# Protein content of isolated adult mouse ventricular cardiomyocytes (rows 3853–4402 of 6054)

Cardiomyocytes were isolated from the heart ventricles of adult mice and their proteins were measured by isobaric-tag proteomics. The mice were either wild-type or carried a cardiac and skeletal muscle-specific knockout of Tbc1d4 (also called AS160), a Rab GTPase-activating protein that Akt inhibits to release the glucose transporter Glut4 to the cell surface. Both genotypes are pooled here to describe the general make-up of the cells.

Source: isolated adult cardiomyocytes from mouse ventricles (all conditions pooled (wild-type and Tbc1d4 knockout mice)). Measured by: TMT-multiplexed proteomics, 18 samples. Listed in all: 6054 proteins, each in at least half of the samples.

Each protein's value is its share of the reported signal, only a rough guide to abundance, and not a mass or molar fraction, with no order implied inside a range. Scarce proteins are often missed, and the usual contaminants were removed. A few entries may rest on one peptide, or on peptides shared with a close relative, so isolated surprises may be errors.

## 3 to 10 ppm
gene_name,protein
Aaas,Aladin
Abhd3,Phospholipase ABHD3
Ablim3,Actin-binding LIM protein 3
Ace,Angiotensin-converting enzyme
Acsl4,Long-chain-fatty-acid--CoA ligase 4
Actr3b,Actin-related protein 3B
Ada,Adenosine deaminase
Adam2,Disintegrin and metalloproteinase domain-containing protein 2
Adam32,Disintegrin and metalloproteinase domain-containing protein 32
Adss2,Adenylosuccinate synthetase isozyme 2
Ahctf1,Protein ELYS
Ahcyl2,Putative adenosylhomocysteinase 3
Aida,"Axin interactor, dorsalization-associated protein"
Ak6,Adenylate kinase isoenzyme 6
Akap10,"A-kinase anchor protein 10, mitochondrial"
Akap5,A-kinase anchor protein 5
Aldh16a1,Aldehyde dehydrogenase family 16 member A1
Aldh18a1,Delta-1-pyrroline-5-carboxylate synthase
Aldh1l1,Cytosolic 10-formyltetrahydrofolate dehydrogenase
Alg1,Chitobiosyldiphosphodolichol beta-mannosyltransferase
Alg13,UDP-N-acetylglucosamine transferase subunit ALG13
Alg5,Dolichyl-phosphate beta-glucosyltransferase
Anapc1,Anaphase-promoting complex subunit 1
Anapc5,Anaphase-promoting complex subunit 5
Ankmy2,Ankyrin repeat and MYND domain-containing protein 2
Ankrd52,Serine/threonine-protein phosphatase 6 regulatory ankyrin repeat subunit C
Anp32b,Acidic leucine-rich nuclear phosphoprotein 32 family member B
Anpep,Aminopeptidase N
Ap2s1,AP-2 complex subunit sigma
Ap4m1,AP-4 complex subunit mu-1
Apba3,Amyloid-beta A4 precursor protein-binding family A member 3
Apoc1,Apolipoprotein C-I
Arf5,ADP-ribosylation factor 5
Arfgap3,ADP-ribosylation factor GTPase-activating protein 3
Arhgap10,Rho GTPase-activating protein 10
Arhgap12,Rho GTPase-activating protein 12
Arhgef2,Rho guanine nucleotide exchange factor 2
Arl5a,ADP-ribosylation factor-like protein 5A
Art4,Ecto-ADP-ribosyltransferase 4
Asb14,Ankyrin repeat and SOCS box protein 14
Asb15,Ankyrin repeat and SOCS box protein 15
Asb8,Ankyrin repeat and SOCS box protein 8
Asl,Argininosuccinate lyase
Atf6,Cyclic AMP-dependent transcription factor ATF-6 alpha
Atg12,Ubiquitin-like protein ATG12
Atg4b,Cysteine protease ATG4B
Atg7,Ubiquitin-like modifier-activating enzyme ATG7
Atl1,Atlastin-1
Atp11b,Phospholipid-transporting ATPase IF
Atp2c1,Calcium-transporting ATPase type 2C member 1
Atp6ap1,V-type proton ATPase subunit S1
Aup1,Lipid droplet-regulating VLDL assembly factor AUP1
Aven,Cell death regulator Aven
Bak1,Bcl-2 homologous antagonist/killer
Bcl2l1,Bcl-2-like protein 1
Birc2,Baculoviral IAP repeat-containing protein 2
Bltp3b,Bridge-like lipid transfer protein family member 3B
Bod1,Biorientation of chromosomes in cell division protein 1
Brd4,Bromodomain-containing protein 4
Bst2,Bone marrow stromal antigen 2
Btd,Biotinidase
Bud31,Protein BUD31 homolog
C2cd5,C2 domain-containing protein 5
Ca14,Carbonic anhydrase 14
Calcrl,Calcitonin gene-related peptide type 1 receptor
Camk2b,Calcium/calmodulin-dependent protein kinase type II subunit beta
Carhsp1,Calcium-regulated heat stable protein 1
Cbx5,Chromobox protein homolog 5
Ccdc12,Coiled-coil domain-containing protein 12
Ccdc134,Coiled-coil domain-containing protein 134
Ccdc186,Coiled-coil domain-containing protein 186
Cd300lg,CMRF35-like molecule 9
Cd38,ADP-ribosyl cyclase/cyclic ADP-ribose hydrolase 1
Cdc26,Anaphase-promoting complex subunit CDC26
Cdc40,Pre-mRNA-processing factor 17
Cdc42bpa,Serine/threonine-protein kinase MRCK alpha
Cdipt,CDP-diacylglycerol--inositol 3-phosphatidyltransferase
Cdk18,Cyclin-dependent kinase 18
Cdk4,Cyclin-dependent kinase 4
Cdkn2aip,CDKN2A-interacting protein
Cep170,Centrosomal protein of 170 kDa
Cep68,Centrosomal protein of 68 kDa
Cep76,Centrosomal protein of 76 kDa
Chm,Rab proteins geranylgeranyltransferase component A 1
Chmp1a,Charged multivesicular body protein 1a
Ciao1,Probable cytosolic iron-sulfur protein assembly protein CIAO1
Ciao2b,Cytosolic iron-sulfur assembly component 2B
Clcn3,H(+)/Cl(-) exchange transporter 3
Clcn4,H(+)/Cl(-) exchange transporter 4
Cmc4,Cx9C motif-containing protein 4
Cnot10,CCR4-NOT transcription complex subunit 10
Cnot7,CCR4-NOT transcription complex subunit 7
COA4,"Cytochrome c oxidase assembly factor 4 homolog, mitochondrial"
Cobl,Protein cordon-bleu
Cog1,Conserved oligomeric Golgi complex subunit 1
Col1a2,Collagen alpha-2(I) chain
Commd1,COMM domain-containing protein 1
Commd4,COMM domain-containing protein 4
Commd6,COMM domain-containing protein 6
Cox14,Cytochrome c oxidase assembly protein COX14
Cox15,Heme A synthase COX15
Cox4i2,"Cytochrome c oxidase subunit 4 isoform 2, mitochondrial"
Cpsf7,Cleavage and polyadenylation specificity factor subunit 7
Crbn,Protein cereblon
Cryl1,Lambda-crystallin homolog
Cryzl2,Quinone oxidoreductase-like protein 2
Csad,Cysteine sulfinic acid decarboxylase
Csdc2,Cold shock domain-containing protein C2
Ctcf,Transcriptional repressor CTCF
Ctdsp1,Carboxy-terminal domain RNA polymerase II polypeptide A small phosphatase 1
Ctnnbl1,Beta-catenin-like protein 1
Dab2ip,Disabled homolog 2-interacting protein
Dcaf7,DDB1- and CUL4-associated factor 7
Dctn6,Dynactin subunit 6
Dda1,DET1- and DDB1-associated protein 1
Ddx20,Probable ATP-dependent RNA helicase DDX20
Ddx27,Probable ATP-dependent RNA helicase DDX27
Ddx41,Probable ATP-dependent RNA helicase DDX41
Ddx47,Probable ATP-dependent RNA helicase DDX47
Dennd4b,DENN domain-containing protein 4B
Dgkz,Diacylglycerol kinase zeta
Dhps,Deoxyhypusine synthase
Dhx32,Putative pre-mRNA-splicing factor ATP-dependent RNA helicase DHX32
Dhx36,ATP-dependent DNA/RNA helicase DHX36
Dimt1,Dimethyladenosine transferase
Dlgap4,Disks large-associated protein 4
Dmac2,Distal membrane-arm assembly complex protein 2
Dmpk,Myotonin-protein kinase
Dnaaf10,Dynein axonemal assembly factor 10
Dnajc21,DnaJ homolog subfamily C member 21
Dnajc4,DnaJ homolog subfamily C member 4
Dock6,Dedicator of cytokinesis protein 6
Dohh,Deoxyhypusine hydroxylase
Dpep1,Dipeptidase 1
Dpf2,Zinc finger protein ubi-d4
Dpyd,Dihydropyrimidine dehydrogenase [NADP(+)]
Dtx3l,E3 ubiquitin-protein ligase DTX3L
Dvl3,Segment polarity protein dishevelled homolog DVL-3
Dym,Dymeclin
Eef1akmt2,EEF1A lysine methyltransferase 2
Egr1,Early growth response protein 1
Eif4enif1,Eukaryotic translation initiation factor 4E transporter
Elp2,Elongator complex protein 2
Eng,Endoglin
Exosc5,Exosome complex component RRP46
F5,Coagulation factor V
Fam20b,Glycosaminoglycan xylosylkinase
Fbxo22,F-box only protein 22
Fbxo30,F-box only protein 30
Fbxo4,F-box only protein 4
Fbxo7,F-box only protein 7
Fbxw5,F-box/WD repeat-containing protein 5
Fgd4,"FYVE, RhoGEF and PH domain-containing protein 4"
Fip1l1,Pre-mRNA 3'-end-processing factor FIP1
Fitm1,Fat storage-inducing transmembrane protein 1
Fmnl1,Formin-like protein 1
Fnbp1l,Formin-binding protein 1-like
Fntb,Protein farnesyltransferase subunit beta
Frg1,Protein FRG1
Fto,Alpha-ketoglutarate-dependent dioxygenase FTO
Fuom,Fucose mutarotase
Fxyd1,Phospholemman
Gab1,GRB2-associated-binding protein 1
Galns,N-acetylgalactosamine-6-sulfatase
Galnt2,Polypeptide N-acetylgalactosaminyltransferase 2
Ganc,Neutral alpha-glucosidase C
Gatad2a,Transcriptional repressor p66 alpha
Gca,Grancalcin
Gemin5,Gem-associated protein 5
Get4,Golgi to ER traffic protein 4 homolog
Ggcx,Vitamin K-dependent gamma-carboxylase
Ggps1,Geranylgeranyl pyrophosphate synthase
Gigyf1,GRB10-interacting GYF protein 1
Gkap1,G kinase-anchoring protein 1
Glyctk,Glycerate kinase
Gmds,"GDP-mannose 4,6 dehydratase"
Gna12,Guanine nucleotide-binding protein subunit alpha-12
Gngt2,Guanine nucleotide-binding protein G(I)/G(S)/G(O) subunit gamma-T2
Gnl3,Guanine nucleotide-binding protein-like 3
Golim4,Golgi integral membrane protein 4
Gosr2,Golgi SNAP receptor complex member 2
Gpc2,Glypican-2
Gpihbp1,Glycosylphosphatidylinositol-anchored high density lipoprotein-binding protein 1
Gpn1,GPN-loop GTPase 1
Gpr107,Protein GPR107
Grb10,Growth factor receptor-bound protein 10
Grk2,Beta-adrenergic receptor kinase 1
Gsdma,Gasdermin-A
Gtf3c1,General transcription factor 3C polypeptide 1
Gtpbp8,GTP-binding protein 8
Gypc,Glycophorin-C
H2bc21,Histone H2B type 2-E
H2bc26,Histone H2B type 3-B
H3-5,Histone H3.3C
Hat1,Histone acetyltransferase type B catalytic subunit
Hddc2,5'-deoxynucleotidase HDDC2
Heatr5b,HEAT repeat-containing protein 5B
Hemk1,MTRF1L release factor glutamine methyltransferase
Hexim1,Protein HEXIM1
Hlcs,Biotin--protein ligase
Hmgcs2,"Hydroxymethylglutaryl-CoA synthase, mitochondrial"
Hmgn1,Non-histone chromosomal protein HMG-14
Hmgn3,High mobility group nucleosome-binding domain-containing protein 3
Homer3,Homer protein homolog 3
Hopx,Homeodomain-only protein
Hspa12a,Heat shock 70 kDa protein 12A
Htra1,Serine protease HTRA1
Icam1,Intercellular adhesion molecule 1
Icam2,Intercellular adhesion molecule 2
Igtp,Immunity-related GTPase family M protein 3
Ikbkg,NF-kappa-B essential modulator
Immp1l,Mitochondrial inner membrane protease subunit 1
Impdh1,Inosine-5'-monophosphate dehydrogenase 1
Inpp4b,"Type II inositol 3,4-bisphosphate 4-phosphatase"
Inpp5j,"Phosphatidylinositol 4,5-bisphosphate 5-phosphatase A"
Ints11,Integrator complex subunit 11
Ints3,Integrator complex subunit 3
Ipo11,Importin-11
Ipo9,Importin-9
Ireb2,Iron-responsive element-binding protein 2
Irgm2,Immunity-related GTPase family M protein 2
Isg20l2,Interferon-stimulated 20 kDa exonuclease-like 2
Itfg1,T-cell immunomodulatory protein
Itih3,Inter-alpha-trypsin inhibitor heavy chain H3
Jcad,Junctional cadherin 5-associated protein
Jmjd7,Bifunctional peptidase and (3S)-lysyl hydroxylase Jmjd7
Junb,Transcription factor JunB
Kdm3b,Lysine-specific demethylase 3B
Khk,Ketohexokinase
Klhl21,Kelch-like protein 21
Klhl24,Kelch-like protein 24
Klhl9,Kelch-like protein 9
Kri1,Protein KRI1 homolog
Krr1,KRR1 small subunit processome component homolog
Krt19,"Keratin, type I cytoskeletal 19"
Kti12,Protein KTI12 homolog
Lcp1,Plastin-2
Lemd3,Inner nuclear membrane protein Man1
Llgl1,Lethal(2) giant larvae protein homolog 1
Lmbrd1,Lysosomal cobalamin transport escort protein LMBD1
Lrrc8c,Volume-regulated anion channel subunit LRRC8C
Lsm14b,Protein LSM14 homolog B
Lyar,Cell growth-regulating nucleolar protein
Maco1,Macoilin
Maged1,Melanoma-associated antigen D1
Mark3,MAP/microtubule affinity-regulating kinase 3
Mcf2l,Guanine nucleotide exchange factor DBS
Mcrip1,Mapk-regulated corepressor-interacting protein 1
Me2,"NAD-dependent malic enzyme, mitochondrial"
Mfap1a,Microfibrillar-associated protein 1A
Mical2,[F-actin]-monooxygenase MICAL2
Micu1,"Calcium uptake protein 1, mitochondrial"
Micu2,"Calcium uptake protein 2, mitochondrial"
Micu3,"Calcium uptake protein 3, mitochondrial"
Mif4gd,MIF4G domain-containing protein
Mindy1,Ubiquitin carboxyl-terminal hydrolase MINDY-1
Mink1,Misshapen-like kinase 1
Mkln1,Muskelin
Mlst8,Target of rapamycin complex subunit LST8
Mms19,MMS19 nucleotide excision repair protein homolog
Mocs3,Adenylyltransferase and sulfurtransferase MOCS3
Mogs,Mannosyl-oligosaccharide glucosidase
Morf4l1,Mortality factor 4-like protein 1
Mospd2,Motile sperm domain-containing protein 2
Mpped2,Metallophosphoesterase MPPED2
Mre11,Double-strand break repair protein MRE11
Mrpl52,Large ribosomal subunit protein mL52
Msto1,Protein misato homolog 1
Mtmr1,Phosphatidylinositol-3-phosphate phosphatase MTMR1
Mtmr6,"Phosphatidylinositol-3,5-bisphosphate 3-phosphatase MTMR6"
Mxra7,Matrix-remodeling-associated protein 7
Myl9,Myosin regulatory light polypeptide 9
Naalad2,N-acetylated-alpha-linked acidic dipeptidase 2
Nat9,Alpha/beta-tubulin-N-acetyltransferase 9
Nbr1,Next to BRCA1 gene 1 protein
Ncbp2,Nuclear cap-binding protein subunit 2
Ncbp3,Nuclear cap-binding protein subunit 3
Nde1,Nuclear distribution protein nudE homolog 1
Nectin2,Nectin-2
Nelfb,Negative elongation factor B
Neurl2,Neuralized-like protein 2
Nfia,Nuclear factor 1 A-type
Nipbl,Nipped-B-like protein
Nkiras1,NF-kappa-B inhibitor-interacting Ras-like protein 1
Nmd3,60S ribosomal export protein NMD3
Nme6,Nucleoside diphosphate kinase 6
Nmnat1,Nicotinamide/nicotinic acid mononucleotide adenylyltransferase 1
Nop2,28S rRNA (cytosine-C(5))-methyltransferase
Npr2,Atrial natriuretic peptide receptor 2
Nras,GTPase NRas
Ntmt1,N-terminal Xaa-Pro-Lys N-methyltransferase 1
Ntn1,Netrin-1
Nup107,Nuclear pore complex protein Nup107
Nup210,Nuclear pore membrane glycoprotein 210
Nup35,Nucleoporin NUP35
Ocrl,Inositol polyphosphate 5-phosphatase OCRL
Ogfod3,2-oxoglutarate and iron-dependent oxygenase domain-containing protein 3
Osbp2,Oxysterol-binding protein 2
Ostc,Oligosaccharyltransferase complex subunit OSTC
Ostm1,Osteopetrosis-associated transmembrane protein 1
Otulin,Ubiquitin thioesterase otulin
Pafah1b3,Platelet-activating factor acetylhydrolase IB subunit alpha1
Pals1,Protein PALS1
Papola,Poly(A) polymerase alpha
Parm1,Prostate androgen-regulated mucin-like protein 1 homolog
Pbld2,Phenazine biosynthesis-like domain-containing protein 2
Pbx1,Pre-B-cell leukemia transcription factor 1
Pcmtd2,Protein-L-isoaspartate O-methyltransferase domain-containing protein 2
Pdcd11,Protein RRP5 homolog
Pdcd2,Programmed cell death protein 2
Pde4a,"3',5'-cyclic-AMP phosphodiesterase 4A"
Pdia5,Protein disulfide-isomerase A5
Pdlim4,PDZ and LIM domain protein 4
Pdzd11,PDZ domain-containing protein 11
Peak1,Inactive tyrosine-protein kinase PEAK1
Pex10,Peroxisome biogenesis factor 10
Pex12,Peroxisome assembly protein 12
Pex13,Peroxisomal membrane protein PEX13
Pggt1b,Geranylgeranyl transferase type-1 subunit beta
Phf5a,PHD finger-like domain-containing protein 5A
Phkg1,"Phosphorylase b kinase gamma catalytic chain, skeletal muscle/heart isoform"
Phkg2,"Phosphorylase b kinase gamma catalytic chain, liver/testis isoform"
Pick1,PRKCA-binding protein
Pigu,GPI-anchor transamidase component PIGU
Pih1d1,PIH1 domain-containing protein 1
Plekho2,Pleckstrin homology domain-containing family O member 2
Plgrkt,Plasminogen receptor (KT)
Plk2,Serine/threonine-protein kinase PLK2
Plscr1,Phospholipid scramblase 1
Plxnd1,Plexin-D1
Pofut1,GDP-fucose protein O-fucosyltransferase 1
Poglut1,Protein O-glucosyltransferase 1
Poglut2,Protein O-glucosyltransferase 2
Polb,DNA polymerase beta
Polr2d,DNA-directed RNA polymerase II subunit RPB4
Ppil2,RING-type E3 ubiquitin-protein ligase PPIL2
Ppil3,Peptidyl-prolyl cis-trans isomerase-like 3
Ppp1cc,Serine/threonine-protein phosphatase PP1-gamma catalytic subunit
Ppp1r11,E3 ubiquitin-protein ligase PPP1R11
Ppp2r5b,Serine/threonine-protein phosphatase 2A 56 kDa regulatory subunit beta isoform
Ppp2r5e,Serine/threonine-protein phosphatase 2A 56 kDa regulatory subunit epsilon isoform
Ppp3cc,Serine/threonine-protein phosphatase 2B catalytic subunit gamma isoform
Ppp4r2,Serine/threonine-protein phosphatase 4 regulatory subunit 2
Prkcd,Protein kinase C delta type
Prmt3,Protein arginine N-methyltransferase 3
Prmt7,Protein arginine N-methyltransferase 7
Prpf38b,Pre-mRNA-splicing factor 38B
Prph,Peripherin
Prrx1,Paired mesoderm homeobox protein 1
Psmb10,Proteasome subunit beta type-10
Psph,Phosphoserine phosphatase
Pstpip2,Proline-serine-threonine phosphatase-interacting protein 2
Ptdss1,Phosphatidylserine synthase 1
Ptdss2,Phosphatidylserine synthase 2
Ptgfrn,Prostaglandin F2 receptor negative regulator
Ptpn12,Tyrosine-protein phosphatase non-receptor type 12
Ptpn2,Tyrosine-protein phosphatase non-receptor type 2
Pum3,Pumilio homolog 3
Purg,Purine-rich element-binding protein gamma
Q8R3Y5,Uncharacterized protein C19orf47 homolog
Q99KU6,Bombesin receptor-activated protein C6orf89 homolog
Q9CWU4,UPF0690 protein C1orf52 homolog
Q9D937,Uncharacterized protein C11orf98 homolog
Qsox2,Sulfhydryl oxidase 2
Qtrt2,Queuine tRNA-ribosyltransferase accessory subunit 2
Rab4b,Ras-related protein Rab-4B
Rabac1,Prenylated Rab acceptor protein 1
Raf1,RAF proto-oncogene serine/threonine-protein kinase
Rangrf,Ran guanine nucleotide release factor
Rbbp6,E3 ubiquitin-protein ligase RBBP6
Rbck1,RanBP-type and C3HC4-type zinc finger-containing protein 1
Rbm10,RNA-binding protein 10
Rbm47,RNA-binding protein 47
Rbm5,RNA-binding protein 5
Rbp7,Retinoid-binding protein 7
Rcc2,Protein RCC2
Reep1,Receptor expression-enhancing protein 1
Rela,Transcription factor p65
Rer1,Protein RER1
Retsat,"All-trans-retinol 13,14-reductase"
Rfesd,Rieske domain-containing protein
Rimoc1,RAB7A-interacting MON1-CCZ1 complex subunit 1
Rnaset2a,Ribonuclease T2-A
Rnf13,E3 ubiquitin-protein ligase RNF13
Rnf166,E3 ubiquitin-protein ligase RNF166
Rnf213,E3 ubiquitin-protein ligase RNF213
Rnf40,E3 ubiquitin-protein ligase BRE1B
Rngtt,mRNA-capping enzyme
Rp2,Protein XRP2
Rpap1,RNA polymerase II-associated protein 1
Rpe,Ribulose-phosphate 3-epimerase
Rpf2,Ribosome production factor 2 homolog
Rprd2,Regulation of nuclear pre-mRNA domain-containing protein 2
Rps27l,Small ribosomal subunit protein eS27-like
Rps29,Small ribosomal subunit protein uS14
Rps6ka1,Ribosomal protein S6 kinase alpha-1
Rrp12,RRP12-like protein
Rwdd4,RWD domain-containing protein 4
S100a16,Protein S100-A16
S1pr1,Sphingosine 1-phosphate receptor 1
Saa3,Serum amyloid A-3 protein
Sardh,"Sarcosine dehydrogenase, mitochondrial"
Sbf2,Myotubularin-related protein 13
Sbno1,Protein strawberry notch homolog 1
Sdf4,45 kDa calcium-binding protein
Sec11a,Signal peptidase complex catalytic subunit SEC11A
Sec23b,Protein transport protein Sec23B
Selenoi,Ethanolaminephosphotransferase 1
Selenom,Selenoprotein M
Sergef,Secretion-regulating guanine nucleotide exchange factor
Sestd1,SEC14 domain and spectrin repeat-containing protein 1
Sf3b4,Splicing factor 3B subunit 4
Sf3b5,Splicing factor 3B subunit 5
Sf3b6,Splicing factor 3B subunit 6
Sfmbt1,Scm-like with four MBT domains protein 1
Sfr1,Swi5-dependent recombination DNA repair protein 1 homolog
Sfxn5,Sideroflexin-5
Sh3gl1,Endophilin-A2
Sike1,Suppressor of IKBKE 1
Sin3a,Paired amphipathic helix protein Sin3a
Sipa1l2,Signal-induced proliferation-associated 1-like protein 2
Slc16a10,Monocarboxylate transporter 10
Slc25a1,"Tricarboxylate transport protein, mitochondrial"
Slc25a26,Mitochondrial S-adenosylmethionine carrier protein
Slc25a36,Solute carrier family 25 member 36
Slc28a2,Sodium/nucleoside cotransporter 2
Slc29a2,Equilibrative nucleoside transporter 2
Slc38a1,Sodium-coupled neutral amino acid symporter 1
Slc4a7,Sodium bicarbonate cotransporter 3
Slc7a5,Large neutral amino acids transporter small subunit 1
Slfn5,Schlafen family member 5
Smad2,Mothers against decapentaplegic homolog 2
Smap2,Stromal membrane-associated protein 2
Smg7,Nonsense-mediated mRNA decay factor SMG7
Smpd4,Sphingomyelin phosphodiesterase 4
Smyd5,Protein-lysine N-trimethyltransferase SMYD5
Snap91,Clathrin coat assembly protein AP180
Snrnp40,U5 small nuclear ribonucleoprotein 40 kDa protein
Snrpb2,U2 small nuclear ribonucleoprotein B''
Snrpd1,Small nuclear ribonucleoprotein Sm D1
Snx14,Sorting nexin-14
Snx16,Sorting nexin-16
Snx17,Sorting nexin-17
Snx4,Sorting nexin-4
Sp100,Nuclear autoantigen Sp-100
Specc1l,Cytospin-A
Spry2,Protein sprouty homolog 2
Srf,Serum response factor
Srp19,Signal recognition particle 19 kDa protein
Srpk1,SRSF protein kinase 1
Srsf4,Serine/arginine-rich splicing factor 4
Srsf9,Serine/arginine-rich splicing factor 9
Ssr2,Translocon-associated protein subunit beta
St3gal6,"Type 2 lactosamine alpha-2,3-sialyltransferase"
Stag1,Cohesin subunit SA-1
Stat5a,Signal transducer and activator of transcription 5A
Stk25,Serine/threonine-protein kinase 25
Stmn1,Stathmin
Stx16,Syntaxin-16
Stxbp5,Syntaxin-binding protein 5
Styx,Serine/threonine/tyrosine-interacting protein
Supt4h1a,Transcription elongation factor SPT4-A
Surf2,Surfeit locus protein 2
Synm,Synemin
Sypl1,Synaptophysin-like protein 1
Taf6,Transcription initiation factor TFIID subunit 6
Tafazzin,Tafazzin
Tarbp2,RISC-loading complex subunit TARBP2
Tbc1d10b,TBC1 domain family member 10B
Tbc1d23,TBC1 domain family member 23
Tbc1d32,Protein broad-minded
Tbl1x,F-box-like/WD repeat-containing protein TBL1X
Tbl1xr1,F-box-like/WD repeat-containing protein TBL1XR1
Tcea3,Transcription elongation factor A protein 3
Tead1,Transcriptional enhancer factor TEF-1
Tfip11,Tuftelin-interacting protein 11
Thap4,Peroxynitrite isomerase THAP4
Thbs1,Thrombospondin-1
Them6,Protein THEM6
Thoc5,THO complex subunit 5 homolog
Tle5,TLE family member 5
Tmem129,E3 ubiquitin-protein ligase TM129
Tmem160,Transmembrane protein 160
Tmem192,Transmembrane protein 192
Tmem263,Transmembrane protein 263
Tmem38a,Trimeric intracellular cation channel type A
Tnik,Traf2 and NCK-interacting protein kinase
Tnpo3,Transportin-3
Topbp1,DNA topoisomerase 2-binding protein 1
Tpcn1,Two pore calcium channel protein 1
Trafd1,TRAF-type zinc finger domain-containing protein 1
Trappc1,Trafficking protein particle complex subunit 1
Trhde,Thyrotropin-releasing hormone-degrading ectoenzyme
Trim16,Tripartite motif-containing protein 16
Trim63,E3 ubiquitin-protein ligase TRIM63
Triobp,TRIO and F-actin-binding protein
Trip6,Thyroid receptor-interacting protein 6
Trmt2a,tRNA (uracil-5-)-methyltransferase homolog A
Trp53i11,Tumor protein p53-inducible protein 11
Tsc1,Hamartin
Tsc22d3,TSC22 domain family protein 3
Ttc9c,Tetratricopeptide repeat protein 9C
Ttr,Transthyretin
Tubgcp3,Gamma-tubulin complex component 3
Twf1,Twinfilin-1
Twsg1,Twisted gastrulation protein homolog 1
Tyw5,tRNA wybutosine-synthesizing protein 5
Uap1l1,UDP-N-acetylhexosamine pyrophosphorylase-like protein 1
Ube2d1,Ubiquitin-conjugating enzyme E2 D1
Ube2q1,Ubiquitin-conjugating enzyme E2 Q1
Ube2v2,Ubiquitin-conjugating enzyme E2 variant 2
Ube3b,Ubiquitin-protein ligase E3B
Ubr7,Putative E3 ubiquitin-protein ligase UBR7
Ubxn2b,UBX domain-containing protein 2B
Ubxn7,UBX domain-containing protein 7
Ubxn8,UBX domain-containing protein 8
Uprt,Uracil phosphoribosyltransferase homolog
Ush1c,Harmonin
Ushbp1,Harmonin-binding protein USHBP1
Usp16,Ubiquitin carboxyl-terminal hydrolase 16
Usp25,Ubiquitin carboxyl-terminal hydrolase 25
Usp8,Ubiquitin carboxyl-terminal hydrolase 8
Utp4,U3 small nucleolar RNA-associated protein 4 homolog
Utp6,U3 small nucleolar RNA-associated protein 6 homolog
Vcpip1,Deubiquitinating protein VCPIP1
Vps26c,Vacuolar protein sorting-associated protein 26C
Washc5,WASH complex subunit 5
Wdr44,WD repeat-containing protein 44
Wdr59,GATOR2 complex protein WDR59
Wdr82,WD repeat-containing protein 82
Wipf3,WAS/WASL-interacting protein family member 3
Xab2,Pre-mRNA-splicing factor SYF1
Yes1,Tyrosine-protein kinase Yes
Yipf3,Protein YIPF3
Yipf4,Protein YIPF4
Ylpm1,YLP motif-containing protein 1
Yrdc,Threonylcarbamoyl-AMP synthase
Ythdc1,YTH domain-containing protein 1
Ythdf1,YTH domain-containing family protein 1
Yy1,Transcriptional repressor protein YY1
Zc3h13,Zinc finger CCCH domain-containing protein 13
Zc3h18,Zinc finger CCCH domain-containing protein 18
Zcchc8,Zinc finger CCHC domain-containing protein 8
Zdhhc17,Palmitoyltransferase ZDHHC17
Zfr,Zinc finger RNA-binding protein
Zfyve1,Zinc finger FYVE domain-containing protein 1
Zfyve21,Zinc finger FYVE domain-containing protein 21
Znf326,DBIRD complex subunit ZNF326
Znf692,Zinc finger protein 692
Zranb2,Zinc finger Ran-binding domain-containing protein 2